PDLIM7 (PDZ and LIM domain 7), Sus scrofa

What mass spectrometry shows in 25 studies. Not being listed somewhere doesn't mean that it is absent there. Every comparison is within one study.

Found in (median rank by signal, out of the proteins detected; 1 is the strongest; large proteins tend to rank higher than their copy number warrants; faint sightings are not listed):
* artery  rank 65 of 2100 (1 study)
* skeletal muscle  rank 45 of 780 (1 study)
* skeletal muscle  rank 76 of 1900 (2 studies, 54 to 98)
* fermented sausage (Sus scrofa with Lactococcus lactis)  rank 160 of 1900 (1 study)
* lung lower lobe  rank 380 of 3200 (1 study)
* longissimus dorsi muscle  rank 540 of 5100 (1 study)
* lung upper lobe  rank 430 of 2900 (1 study)
* blood plasma  rank 380 of 1000 (1 study)
* lung  rank 800 of 4600 (1 study)
* lung  rank 770 of 4200 (2 studies, 650 to 900)
* vocal fold  rank 570 of 1600 (1 study)
* small intestine submucosa  rank 530 of 1300 (1 study)
* IPEC-J2 cells  rank 750 of 2000 (1 study)
* IPEC-J2 cells (Sus scrofa with Salmonella enterica)  rank 800 of 2100 (1 study)
* jejunum  rank 730 of 1300 (1 study)
* jejunum (Sus scrofa domesticus with Porcine epidemic diarrhea virus)  rank 720 of 1300 (1 study)
* glomerulus  rank 760 of 1400 (1 study)
* endometrium  rank 1600 of 5100 (1 study)
* pancreatic ductal organoids  rank 2100 of 8300 (1 study)
* heart  rank 1400 of 2400 (1 study)
* airway leukocytes  rank 1500 of 2400 (1 study)
* anterior pituitary cells  rank 3000 of 6400 (1 study)
* pancreas  rank 3000 of 6500 (2 studies, 3000 to 3100)
* liver  rank 3100 of 5600 (1 study)
* pituitary gland  rank 3800 of 6400 (1 study)

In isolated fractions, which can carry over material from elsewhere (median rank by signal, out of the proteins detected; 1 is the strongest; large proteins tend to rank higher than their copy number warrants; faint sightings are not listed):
* artery, decellularized extracellular matrix  rank 67 of 2400 (1 study)
* meat exudate, peptides below 10 kDa  rank 17 of 99 (1 study)
* stomach, decellularized extracellular matrix  rank 40 of 310 (1 study)
* stomach, extracellular matrix  rank 55 of 560 (1 study)
* small intestine, decellularized extracellular matrix  rank 81 of 320 (1 study)

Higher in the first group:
* 6 months vs 0 months old, large-body Lijiang pigs, in longissimus dorsi muscle of large-body Lijiang pigs: 19x (n=3)
* 6 months vs 0 months old, small-body Lijiang pigs, in longissimus dorsi muscle of small-body Lijiang pigs: 11x (n=3)

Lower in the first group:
* storage at 10 C for 72 hours vs fresh, in exudate from pork longissimus lumborum muscle, peptides below 10 kDa: 15x (n=3)
* storage at 25 C for 15 hours vs fresh, in exudate from pork longissimus lumborum muscle, peptides below 10 kDa: 21x (n=3)
* Duchenne muscular dystrophy model (DMD exon 52 deletion) vs wild type, in skeletal muscle (tibialis cranialis) of 3.5-month-old pigs: 3.6x (n=3)